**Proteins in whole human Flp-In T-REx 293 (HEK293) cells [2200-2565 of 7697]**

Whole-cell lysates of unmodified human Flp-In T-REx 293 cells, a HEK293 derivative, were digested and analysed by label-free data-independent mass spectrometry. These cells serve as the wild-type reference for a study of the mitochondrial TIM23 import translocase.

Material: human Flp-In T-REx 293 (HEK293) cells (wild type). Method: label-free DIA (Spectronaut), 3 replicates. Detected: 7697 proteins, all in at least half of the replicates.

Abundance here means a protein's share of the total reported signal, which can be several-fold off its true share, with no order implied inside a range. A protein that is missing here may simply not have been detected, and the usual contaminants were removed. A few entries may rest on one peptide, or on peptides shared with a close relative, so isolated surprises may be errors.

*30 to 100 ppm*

• AACS
• ABCF3
• ABI2
• ABT1
• ACAD9
• ACO1
• ACOX1
• ACSL1
• ADAM10
• ADD3
• AK4
• ALDH4A1
• ALDH6A1
• AMFR
• ANAPC1
• ANKRD28
• AP3B2
• AP3M2
• ARAF
• ARFGAP1
• ARGLU1
• ARIH2
• ARL2
• ARL2BP
• ARL6IP4
• ARMC6
• ARMT1
• ASCC1
• ASCC3
• ATG3
• ATP13A1
• ATP6AP2
• ATP6V0A1
• ATP6V1D
• ATRX
• AURKB
• B4GAT1
• BPTF
• BTAF1
• CAB39
• CALD1
• CAMK2D
• CASP7
• CAT
• CC2D1A
• CCNH
• CCNK
• CDC23
• CDC27
• CDC40
• CDC45
• CDKN2A
• CELF1
• CEPT1
• CFAP298
• CHAC2
• CHAMP1
• CHID1
• CHMP1A
• CHMP1B
• CHMP2A
• CHMP4A
• CHTF18
• CHTOP
• CHUK
• CKM
• CKS1B
• CLASP1
• COL14A1
• COPS7A
• COX15
• COX5A
• CRK
• CTNNB1
• CUL4A
• CUTC
• CWC15
• CWC27
• DAD1
• DCAF8
• DCTPP1
• DCUN1D5
• DDX49
• DDX52
• DECR1
• DHODH
• DHRS7B
• DHX33
• DHX36
• DHX38
• DLGAP5
• DMAP1
• DNAJC3
• DRAP1
• DUSP3
• EARS2
• EED
• EFHD1
• EIF2B2
• EIF4E2
• EMC2
• EMC3
• EMD
• EML1
• EPCAM
• EPS15
• ERCC2
• ERGIC1
• ERI1
• EXOC4
• F11R
• FAH
• FAM91A1
• FASTKD2
• FBXO22
• FDXR
• FERMT2
• FKBP2
• G3BP2
• GALE
• GAMT
• GARRE1
• GEMIN2
• GGCX
• GINS3
• GINS4
• GLYR1
• GMDS
• GNB1L
• GPAA1
• GPD1L
• GPR89A/GPR89B
• GPT2
• GPX1
• GTF3C2
• GTF3C3
• GUK1
• GYG1
• H1-10
• HAGH
• HDGFL3
• HEATR6
• HEBP1
• HEXA
• HMBS
• HMGA2
• IDH3G
• IFT27
• IGF2R
• ILVBL
• INTS3
• JOSD1
• KATNA1
• KDM3B
• KIN
• KLHL13
• KYAT3
• LARP7
• LCLAT1
• LEMD2
• LIMA1
• LIN28B
• LNPEP
• LSG1
• LZIC
• M6PR
• MAP4K4
• MAPK1
• MAPK14
• MBNL1
• MED1
• MMAB
• MMS22L
• MOB4
• MOSPD2
• MPC2
• MPP1
• MRPL13
• MRPL20
• MRPL28
• MRPL34
• MRPL41
• MRPL43
• MRPL46
• MRPS2
• MRPS21
• MRPS31
• MRPS9
• MTCH1
• MYO6
• NAA20
• NAPG
• NCEH1
• NDRG3
• NDUFB3
• NDUFB5
• NDUFV2
• NEDD8
• NELFCD
• NOB1
• NOL10
• NOL6
• NOL7
• NUB1
• NUDT11
• NUP35
• ORC3
• ORC4
• ORC5
• OSBP
• OSBPL11
• OVCA2
• OXSR1
• PAK2
• PBRM1
• PDE6D
• PDLIM7
• PDXDC1
• PGGT1B
• PHF12
• PHF14
• PIAS4
• PIK3C3
• PIK3R4
• PIP5K1A
• PLCG1
• PLEKHA5
• PLS1
• PMM2
• PMVK
• POGLUT2
• POLA2
• POLD2
• POLR1B
• POLR1C
• POLR1D
• POLR1E
• POLR2A
• POLR3C
• POP1
• PPA2
• PPIL1
• PPIL2
• PPM1F
• PPP1R14B
• PPP2R5E
• PRKAA2
• PRKAR1A
• PRKRA
• PRRC2A
• PSMG2
• PTCD3
• PTRH1
• QSOX2
• RAB3GAP1
• RAB3GAP2
• RAB9A
• RAP2C
• RBM12B
• RBM17
• RBM23
• RDH11
• RER1
• REXO2
• RHOT1
• RNF114
• RNF7
• RNGTT
• ROCK2
• RPA2
• RPF1
• RPF2
• RPLP1
• RPP25L
• RPP38
• RTKN
• SACM1L
• SARM1
• SBF1
• SBNO1
• SCO2
• SCYL1
• SDAD1
• SDCBP
• SDHC
• SEC24B
• SEPHS1
• SFXN2
• SH3GLB2
• SIN3A
• SKIC2
• SKP2
• SLC15A4
• SLC25A19
• SLC30A7
• SMAD1
• SMARCAD1
• SMARCE1
• SMG8
• SMNDC1
• SNRPC
• SNX17
• SNX30
• SPEN
• SQSTM1
• STIM1
• STRN3
• STX12
• SUN1
• SURF2
• TAB1
• TACC3
• TBC1D4
• TBC1D9B
• TERF2
• TFIP11
• THOC5
• THUMPD1
• TIA1
• TIMM13
• TIMM17A
• TIMM17B
• TJP1
• TLN2
• TMEM165
• TMEM214
• TMEM65
• TOMM20
• TOMM40
• TOR1A
• TRIP12
• TRIP6
• TRMT1
• TRMU
• TRNAU1AP
• TRRAP
• TSPAN10
• TSPYL1
• TTC4
• TUBGCP3
• UBE2C
• UBE2R2
• UBE2Z
• UBR7
• UBXN7
• UCHL3
• UFC1
• UHRF2
• USP22
• UTP3
• VBP1
• VKORC1L1
• VPS45
• VPS53
• WBP11
• WDR41
• WDR44
• WDR46
• WDR48
• YIPF4
• YLPM1
• YME1L1
• YTHDC1
• ZFYVE16
• ZMIZ1
• ZNF598